## S1pr2 (Sphingosine 1-phosphate receptor 2), Mus musculus

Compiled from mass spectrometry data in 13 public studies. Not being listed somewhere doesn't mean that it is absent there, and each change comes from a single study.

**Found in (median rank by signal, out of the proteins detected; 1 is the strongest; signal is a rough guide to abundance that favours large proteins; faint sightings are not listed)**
• spinal cord macrophages: no. 4500 of 8400 (1 study)
• lung: no. 4700 of 8800 (2 studies, 4500 to 5000)
• embryonic fibroblasts: no. 5800 of 8800 (1 study)

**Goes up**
• membrane fraction of bone marrow cells from INR leukemic mice co-cultured with bone marrow endothelial cells | Compound 27 Elovl1 inhibitor (7 days) vs vehicle | 2.3-fold (n=3)
• L3-5 dorsal root ganglia of 4-week-old female mice | spared nerve injury vs sham, 14 days after surgery | 1.6-fold (n=5)
• mouse embryonic fibroblasts and early iPSC colonies during reprogramming with Yamanaka factors | CYLD-deficient vs wild-type, day 3 of reprogramming | 2.5-fold (n=3)
• mouse embryonic fibroblasts and early iPSC colonies during reprogramming with Yamanaka factors | CYLD-deficient vs wild-type, day 4 of reprogramming | 1.7-fold (n=3)
• mouse EPP2 pancreatic cancer cells with doxycycline-induced Cas9 | 50 nM rapamycin (40 h) vs DMSO in control cells | 2.3-fold (n=5)

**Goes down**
• mouse embryonic fibroblasts and early iPSC colonies during reprogramming with Yamanaka factors | day 3 vs day 0 of reprogramming, wild-type | 4.8-fold (n=3)
• mouse embryonic fibroblasts and early iPSC colonies during reprogramming with Yamanaka factors | day 3 vs day 0 of reprogramming, CYLD-deficient | 2.7-fold (n=3)
• mouse EPP2 pancreatic cancer cells with doxycycline-induced Cas9 | 50 nM rapamycin (40 h) vs DMSO in Elp3 knockout cells | 3.3-fold (n=5)
• Hoxb8-immortalized myeloid progenitors from C57BL/6 mice differentiated into macrophages in culture | CCDC134 knockout vs control sgRen | 2-fold (n=4)
• cultured primary mouse mast cells | IgE and IL-33 vs untreated | 1.8-fold (n=4)

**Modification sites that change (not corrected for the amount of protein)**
• S329 phosphorylation (P52592): Erk1-knockout, Erk2-null mouse embryonic stem cells expressing analogue-sensitive Erk2 Q103A and inducible cRAF-ErT2 | 4OHT induction of cRAF-ErT2 (2 h) vs non-induced, both with DMSO | 5.6-fold higher (n=3)
• S329 phosphorylation (P52592): Erk1-knockout, Erk2-null mouse embryonic stem cells expressing analogue-sensitive Erk2 Q103A and inducible cRAF-ErT2 | 1-NM-PP1 vs DMSO pretreatment, both with 4OHT induction | 4.5-fold lower (n=3)
• S330 phosphorylation (P52592): ULK1/ULK2 double knockout mouse embryonic fibroblasts | HBSS starvation (1 h) vs fed DMEM, in ULK1-re-expressing cells | 1.5-fold lower (n=5)
• S331 phosphorylation (P52592): mouse embryonic stem cells (E14TG2a) differentiated towards epiblast-like cells | 5 min of epiblast-like cell induction vs untreated | 5-fold higher (n=4)
• S332 phosphorylation (P52592): Erk1-knockout, Erk2-null mouse embryonic stem cells expressing analogue-sensitive Erk2 Q103A and inducible cRAF-ErT2 | 4OHT induction of cRAF-ErT2 (2 h) vs non-induced, both with DMSO | 1.5-fold lower (n=3)